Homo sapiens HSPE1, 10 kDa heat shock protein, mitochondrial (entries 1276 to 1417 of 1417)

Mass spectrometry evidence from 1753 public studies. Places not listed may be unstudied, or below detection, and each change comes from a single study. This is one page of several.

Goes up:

- in vitro differentiated human SGBS adipocytes; 10 µM TBBPS vs DMSO (8 days): 2.1x (n=4)
- in vitro differentiated human SGBS adipocytes; 10 µM TCBPS vs DMSO (8 days): 1.9x (n=4)
- human SH-SY5Y neuroblastoma cells; differentiation for 10 days vs undifferentiated, wild type: 2.1x (n=3)
- vastus lateralis skeletal muscle of adult men; long-term endurance training vs untrained, in men: 1.3x (n=9)
- human SKOV3-IP1 ovarian cancer cells; 500 nM decitabine vs untreated: 1.5x (n=3)
- patient-derived SU-DIPGXIII diffuse midline glioma cells; FB23-2 (8 µM, 24 h) vs DMSO: 2.2x (n=3)
- postoperative abdominal drain fluid from patients after pancreatic surgery; postoperative leakage vs no leakage, day 3 after surgery: 1.6x (n=14)
- human SW620 colorectal cancer cells; oxaliplatin vs untreated, both with OGT knockdown: 1.8x (n=3)
- post-mortem middle temporal lobe grey matter from human donors; early-onset Alzheimer's disease vs age-matched cognitively unimpaired younger controls: 1.7x (n=11)
- PMA-differentiated human THP-1 macrophages; MVA infection (12 h) vs mock-infected (12 h): 1.5x (n=2)
- PMA-differentiated human THP-1 macrophages; MVA infection with cytosine arabinoside (12 h) vs mock-infected (12 h): 1.5x (n=2)
- human UM-Chor1 chordoma cells expressing Cas9; TBXT-inhibiting DARPin D4 vs control DARPin E3_5, both with IGFBP3 knockout: 1.5x (n=3)
- tissue-engineered human veins; reconditioning with whole blood vs decellularized: 1.8x (n=15)

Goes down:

- human A375 melanoma cells; TYW2 knockout vs wild type: 1.7x (n=6)
- human A549 lung carcinoma cells (lysate); actinomycin D + nutlin-3a vs untreated: 1.5x (n=3)
- human ASC/TERT1 adipose-derived mesenchymal stem cells carrying an empty vector; osteogenic induction for 14 days vs growth medium (day 0), mock control cells: 1.8x (n=3)
- human BT-20 breast cancer cells; CD44 siRNA knockdown vs control: 1.3x (n=3)
- human BT-549 breast cancer cells vs human MCF-10A breast epithelial cells; BT-549 triple-negative breast cancer cells vs non-tumorigenic MCF-10A cells: 3x (n=9)
- human cerebral organoids derived from stem cells; day 25 vs day 0 of differentiation: 2x (n=4)
- human cerebral organoids derived from stem cells; day 43 vs day 0 of differentiation: 2.2x (n=4)
- human cerebral organoids derived from stem cells; day 70 vs day 0 of differentiation: 2.4x (n=4)
- human cerebral organoids derived from stem cells; day 120 vs day 0 of differentiation: 2.3x (n=4)
- human neural stem cells differentiated in culture for 14 days vs human neural stem cells in culture; 14 days of differentiation (PBS) vs undifferentiated: 1.7x (n=3)
- embryoid bodies differentiated from human H9 embryonic stem cells vs human H9 embryonic stem cells; embryoid body differentiation vs undifferentiated stem cells: 1.3x (n=3)
- embryoid bodies differentiated from human HS980 embryonic stem cells vs human HS980 embryonic stem cells; embryoid body differentiation vs undifferentiated stem cells: 1.5x (n=3)
- human HCT116 colorectal cancer cells; CSC-enriched spheroids in serum-free 3D culture vs adherent parental cells in serum-containing medium: 2.4x (n=3)
- human HEK293 cells; SDHA knockout vs control: 1.5x (n=3)
- human hematopoietic stem cells cultured ex vivo; day 11 vs day 7 of culture: 2x (n=4)
- hepatic progenitor cells (day 9 of differentiation) derived from human embryonic stem cells; HNF4A DNA-binding domain deletion vs wild type, at day 9: 1.8x (n=4)
- immature hepatocytes (day 16 of differentiation) derived from human embryonic stem cells; HNF4A DNA-binding domain deletion vs wild type, at day 16: 1.6x (n=4)
- human HT-29 colorectal adenocarcinoma cells; 25 µM mitragynine (24 h) vs DMSO vehicle: 1.8x (n=5)
- human HT-29 colorectal adenocarcinoma cells; 50 µM mitragynine (24 h) vs DMSO vehicle: 2x (n=5)
- human iPSC-derived endothelial cells vs human induced pluripotent stem cells; iPSC-derived endothelial cells (day 21) vs undifferentiated iPSCs: 2.6x (n=3)
- human induced pluripotent stem cells differentiated into keratinocytes in culture; day 17 of differentiation vs day 0: 1.9x (n=5)
- human K029A melanoma cells; chronic BRAF-inhibitor resistant vs parental, both DMSO-treated: 1.7x (n=3)
- lysosomes isolated by Lyso-IP from human K562 CRISPRi cells (total lysosomal extract); MYLIP knockdown vs non-targeting control: 1.3x (n=3)
- formalin-fixed paraffin-embedded kidney explant tissue from humans; diabetic kidney disease vs non-diseased kidney: 1.8x (n=5)
- human KM-12 colorectal cancer cells; 100 nM CG-428 (2 h) vs DMSO: 1.7x (n=3)
- human LX2 hepatic stellate cells; 25% cell-free amniotic fluid vs serum-free medium alone: 1.6x (n=3)
- human MCF10A cells; TGF-β1 (10 days) vs untreated: 1.6x (n=2)
- human MCF-7 breast cancer cells FACS-sorted from 3D spheroids; co-culture with neural progenitor cells vs spheroids alone: 2x (n=4)
- human MDA-MB-231 triple-negative breast cancer cells; TR-57 (150 nM, 48 h) vs DMSO vehicle: 2.4x (n=11)
- human MDA-MB-231 breast cancer cells vs human MCF-10A breast epithelial cells; MDA-MB-231 triple-negative breast cancer cells vs non-tumorigenic MCF-10A cells: 3.3x (n=9)
- extracellular vesicles secreted by human MOLM-14 acute myeloid leukemia cells; 100 nM crenolanib vs DMSO control: 1.5x (n=3)
- extracellular vesicles secreted by human MOLM-14 acute myeloid leukemia cells; 10 nM crenolanib plus 50 nM HPI-1 vs DMSO control: 1.5x (n=3)
- human iPSC-derived patterned motor neurons; differentiation time point 10 vs time point 1: 2.6x (n=2)
- iPSC-derived neural stem cells from human donors; 3D neurosphere culture vs 2D monolayer culture: 1.7x (n=5)
- 3D neural stem cell spheroids derived from human SBAD2 iPSCs by neural induction vs human SBAD2 induced pluripotent stem cells; day 21 neural stem cells vs day 0 iPSCs: 1.9x (n=5)
- human PC3 prostate cancer cells vs human RWPE-1 benign prostate epithelial cells; PC3 prostate cancer cells vs benign RWPE-1 cells, both in MEM: 1.8x (n=3)
- human RPE1 cells arrested in G1 with palbociclib; palbociclib alone (enlarged) vs palbociclib plus Torin1 for 6 days: 1.5x (n=3)
- full-thickness skin biopsies from leg wounds of healthy older adults; 2 days after wounding vs 1 day after wounding: 1.8x (n=14)
- full-thickness skin biopsies from leg wounds of healthy older adults; 7 days after wounding vs 1 day after wounding: 1.7x (n=14)
- sonicate fluid from arthroplasty components removed at revision surgery from people; periprosthetic joint infection vs non-infectious arthroplasty failure: 2.1x (n=24)
- human pluripotent stem cells differentiating into cerebral organoids; 4 days vs 0 min of differentiation: 1.4x (n=4)
- human pluripotent stem cells differentiating into cerebral organoids; 8 days vs 0 min of differentiation: 1.5x (n=4)
- human SUM159 breast cancer cells; MZ1-resistant vs parental: 1.9x (n=4)
- culture supernatant of human U937 cells; TNF plus Smac mimetic plus IDN-6556 (3 h) vs untreated: 2.3x (n=4)
- culture supernatant of human U937 cells; TNF plus Smac mimetic plus IDN-6556 (7 h) vs untreated: 3.5x (n=4)

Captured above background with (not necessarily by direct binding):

- anti-HA pull-downs of ER-enriched post-mitochondrial fractions from human A549 cells; calnexin-HA pull-down vs untagged-cell pull-down, mock-infected: 3.3x (n=6)
- PhastID proximity-labeling streptavidin pull-downs from human A549 cells; KRAS G12V PhastID pull-down vs no-bait control: 4.3x (n=3)
- surface-biotinylated proteins from immortalized human astrocyte cell line; biotin-labelled surface pull-down vs no-biotin control: quantified only in Astro biotin (n=3)
- streptavidin pull-downs of biotinylated proteins from human cells with doxycycline-inducible TurboID fusions; RAF1 K375M-TurboID vs GFP-TurboID, both in full medium: 2.6x (n=3)
- streptavidin pull-downs of biotinylated proteins from human cells with doxycycline-inducible TurboID fusions; RAF1 K375M-TurboID vs GFP-TurboID, both serum starved for 20 h: 4.1x (n=3)
- streptavidin pull-downs of biotinylated proteins from human cells with doxycycline-inducible TurboID fusions; RAF1 K375M-TurboID vs GFP-TurboID, both amino acid starved for 30 min: 2.2x (n=3)
- streptavidin pull-downs from human cultured cells expressing BirA*-Flag fusions; PHB2-BirA*-Flag pull-down vs BirA*-Flag alone: 9.5x (n=3)
- streptavidin pull-downs of mitochondrial fractions from human cultured cells expressing TurboID (BF) fusions; NDUFA9 pull-down vs mitochondrial-targeted control, empty vector, DMSO: 5.5x (n=3)
- streptavidin pull-downs of biotinylated proteins from human HCT116 cells expressing endogenous miniTurbo fusions; TOM20-miniTurbo BioID vs CPT1A-miniTurbo BioID control: 8.1x (n=2)
- streptavidin pull-downs of biotinylated proteins from human HEK293 cells expressing BioID2 fusions; nsp1-BioID2 pull-down vs BioID2-HA control pull-down: quantified only in nsp1-BioID2 (n=2)
- anti-FLAG pull-downs from human HEK293 cells transfected with FLAG-tagged constructs; FLAG-POLR3B R103H pull-down vs empty FLAG vector, both with riluzole: quantified only in R103H riluzole (n=3)
- anti-FLAG pull-downs from human HEK293 cells transfected with FLAG-tagged constructs; FLAG-POLR3B wild type pull-down vs empty FLAG vector, 11 h: 2.2x (n=3)
- streptavidin pull-downs of biotinylated proteins from human HEK293 cells; APEX2-CFTR WT pull-down vs non-transfected cells: 8x (n=3)
- anti-FLAG pull-downs from human HEK293 cells; COX4-FLAG pull-down vs untagged control: 2.2x (n=3)
- streptavidin pull-downs of biotin-labelled proteins from human HEK293 cells expressing mitochondrial matrix-targeted APEX2; MTS-APEX2 labelling pull-down vs negative control: 11x (n=3)
- streptavidin pull-downs from human HEK293T cell lysate; Ap3A photoaffinity probe with UV vs beads only: quantified only in Ap3A probe (n=3)
- Strep-Tactin pull-downs from human HEK293T cell lysate; ubiquitin pull-down vs empty beads: 3x (n=3)
- anti-GFP pull-downs from human HEK293T cells transiently expressing GFP-fusion proteins; GFP-TRIB2 pull-down vs GFP alone: 7.1x (n=3)
- BioID streptavidin pull-downs from human HEK293T cells; TRMT112-BirA* pull-down vs BirA* alone: quantified only in TRMT112 WT (n=5)
- BioID streptavidin pull-downs from human HEK293T cells; TRMT112-BirA* pull-down vs eGFP-BirA*: 3.3x (n=5)
- streptavidin-bead pull-downs from human HEK293T cell lysate; chromatosome (unmodified H1.2) pull-down vs empty beads: 8.9x (n=3)
- streptavidin pull-downs of biotinylated proteins from human HEK293T cells transiently expressing APEX2 fusion proteins; GPER1-APEX2 proximity labelling vs APEX2-NES control: 2.8x (n=3)
- streptavidin pull-downs of biotinylated proteins from human HEK293T cells transiently expressing APEX2 fusion proteins; GPER1-APEX2 with estradiol vs APEX2-NES control: 2.9x (n=3)
- anti-His pull-downs from human HEK293T Flp-In T-REx cells after DSP cross-linking and digitonin lysis; AFG3L2-His pull-down vs cells without His-tagged bait: 2.3x (n=4)
- streptavidin pull-downs of biotinylated proteins from human HMC-1.2 mast cell leukemia cells expressing IRE1β-TurboID vs streptavidin pull-downs of biotinylated proteins from human HMC-1.2 mast cell leukemia cells expressing V5-TurboID; IRE1β-TurboID vs V5-TurboID control, both with DMSO: quantified only in IRE1b DMSO (n=3)
- streptavidin pull-downs of biotinylated proteins from human HMC-1.2 mast cell leukemia cells expressing IRE1β-TurboID vs streptavidin pull-downs of biotinylated proteins from human HMC-1.2 mast cell leukemia cells expressing V5-TurboID; IRE1β-TurboID vs V5-TurboID control, both with tunicamycin: 3.7x (n=3)
- streptavidin pull-downs of cell-surface proximity-labelled human MEL562 melanoma cells; TLR7 probe vs IgG control: 7x (n=3)
- streptavidin pull-downs from patient-derived glioblastoma culture U3017MG; surface-biotinylated capture vs control capture, hypoxia: quantified only in Surface hypoxia (n=3)
- KMT2A-rearranged B-cell precursor acute lymphoblastic leukemia patient-derived xenograft cells isolated from spleens of NSG mice; surface biotinylation pull-down vs non-biotinylated control: 3.7x (n=11)
- pull-downs from mitochondria of human PLB-985 cells; HSP27 pull-down vs non-bait control: 5.9x (n=6)

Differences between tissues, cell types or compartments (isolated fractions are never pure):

- Homo sapiens A549 cells; late vs early endosomes, infected without amphotericin B: 3x higher (n=3)
- guanidine-HCl extracts of thoracic aortic aneurysm tissue from patients; anion exchange late peak vs protein extract: quantified only in Protein extract (n=4)
- guanidine-HCl extracts of thoracic aortic aneurysm tissue from patients; heparin cation exchange peak vs protein extract: quantified only in Protein extract (n=4)
- extracellular vesicles isolated by density gradient from postmortem brain tissue of individuals with Alzheimer's disease; density fraction 4 (endo-lysosomal-enriched EVs) vs fraction 1 (plasma membrane-enriched EVs): 1.9x lower (n=8)
- extracellular vesicles isolated by density gradient from postmortem brain tissue of individuals with Alzheimer's disease; density fraction 7 (mitochondria-enriched EVs) vs fraction 4 (endo-lysosomal-enriched EVs): 3.3x higher (n=8)
- extracellular vesicles isolated by density gradient from postmortem brain tissue of individuals with Alzheimer's disease; density fraction 8 vs fraction 1: 5.9x higher (n=5)
- archival FFPE triple-negative breast cancer tissue, laser-microdissected cellular neighborhoods; immune-enriched vs tumor-enriched cellular neighborhood: 1.8x lower (n=4)
- Homo sapiens culture medium; CAF secretome vs colorectal cancer cell secretome: 1.4x lower (n=9)
- Homo sapiens; cancer-associated fibroblasts vs cancer cell lines: 1.9x lower (n=3)
- Homo sapiens CD4+ T cells; membrane/organelle fraction vs cytosol, resting cells: 5.2x higher (n=3)
- Homo sapiens; CD8+ T cells vs B cells: 2x lower (n=4)
- Homo sapiens; artery vs adjacent parenchyma, non-demented control: 1.6x lower (n=4)
- cortical brain tissue of healthy adult humans; isolated cerebral vessels vs bulk cortical tissue: 4.2x lower (n=4)
- Homo sapiens cultured cells; nucleus vs cytoplasm in mock-infected cells: 4.8x lower (n=4)
- conditioned medium of human DiFi colorectal cancer cells; exomeres vs extracellular vesicle pellet, 2D culture: quantified only in Exomere 2D (n=3)
- conditioned medium of human DiFi colorectal cancer cells; supermeres vs extracellular vesicle pellet, 2D culture: quantified only in Supermere 2D (n=3)
- Homo sapiens; fibroblasts vs embryonic stem cells: 2.7x lower (n=3)
- laser-capture microdissected formalin-fixed lung tissue from humans; fibroblastic foci vs IPF alveoli: 1.7x higher (n=12)
- Homo sapiens; fibroblasts vs iPSCs: 1.8x lower (n=3)
- Homo sapiens; foreskin fibroblasts vs H9 embryonic stem cells: 2.2x lower (n=3)
- Homo sapiens; foreskin fibroblasts vs HS980 embryonic stem cells: 2.2x lower (n=3)
- Homo sapiens foreskin fibroblasts; nuclear vs cytoplasmic fraction, mock-infected: 16x lower (n=3)
- Homo sapiens; tumor cell regions vs cancer-associated fibroblast regions: 3x higher (n=3)
- Homo sapiens HEK293F cells; nuclear fraction vs cytoplasmic fraction: 8.6x lower (n=4)
- human HEK293T cells expressing cleavable epitope-tagged REEP5; microsomes vs cell lysate: 5.2x lower (n=3)
- human HEK293T cells expressing cleavable epitope-tagged SEC61b; microsomes vs cell lysate: 4.2x lower (n=3)
- Homo sapiens; hepatic stellate cells vs hepatocytes: 4.5x lower (n=3)
- Homo sapiens; HepG2 cells vs PH5CH hepatocytes: 1.9x higher (n=3)
- Homo sapiens; Huh-7 Lunet hepatoma cells vs HEK293 cells: 2.1x higher (n=4)
- Homo sapiens; HUVECs vs iPSCs: 1.8x lower (n=3)
- extracellular vesicles from conditioned medium of human Jurkat cells; 100,000 g pellet vs 10,000 g pellet: 3x lower (n=3)
- Homo sapiens; KURAMOCHI vs NIHOVCAR3 cells: 1.7x higher (n=6)
- Homo sapiens; KURAMOCHI vs CAOV3 cells: 1.7x higher (n=6)
- Homo sapiens; liver sinusoidal endothelial cells vs hepatocytes: 6.9x lower (n=3)
- Homo sapiens; MCF-7 vs HEK293 cells: 1.9x higher (n=3)
- extracellular vesicles from human MDA-MB-231 breast cancer cells; MoVes vs small EVs: 76x higher (n=3)
- Homo sapiens; monocytes vs CD8+ T cells: 1.6x lower (n=4)
- human neural stem cells; nucleus vs whole cell input: 2.9x lower (n=4)
- human neural stem cells; nucleus vs cytosol: 3.7x lower (n=4)
- Homo sapiens; stroma vs tumor epithelium: 3.2x lower (n=15)
- Homo sapiens; PC3 vs 22RV1 cells, both vehicle controls in full medium: 4.7x lower (n=2)
- Homo sapiens; RKO cells vs iPSCs: 2x higher (n=3)
- Homo sapiens; SCC-25 cells vs HSC-6 cells: 1.6x lower (n=3)
- human SW480 colorectal cancer cells; small extracellular vesicles vs cell lysate: 110x lower (n=3)
- human SW480 colorectal cancer cells; large extracellular vesicles vs cell lysate: 18x lower (n=3)
- human SW480 colorectal cancer cells; small membrane-bound remnants vs cell lysate: 6.2x lower (n=3)
- human SW620 colorectal cancer cells; large extracellular vesicles vs cell lysate: 27x lower (n=3)
- human SW620 colorectal cancer cells; small membrane-bound remnants vs cell lysate: 26x lower (n=3)
- Homo sapiens trophectoderm stem cells; extracellular vesicles vs whole cell lysate: 1.8x lower (n=6)
- Homo sapiens white matter; purified myelin vs white matter homogenate: 7.3x lower (n=2)

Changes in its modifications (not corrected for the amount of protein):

- S51 phosphorylation (P61604): human HaCaT cells; 10% serum (10 min) vs untreated: 46x higher (n=4)
- S51 phosphorylation (P61604): human OVCAR5 ovarian cancer cells; cisplatin for 24 h vs untreated, V5-CT45 cells: 2.5x lower (n=4)
- S51 phosphorylation (P61604): human pluripotent stem cells differentiating into cerebral organoids; 4 days vs 0 min of differentiation: 1.4x lower (n=4)
- S64 phosphorylation (P61604): human HaCaT cells; 10% serum (10 min) vs untreated: 4.5x lower (n=4)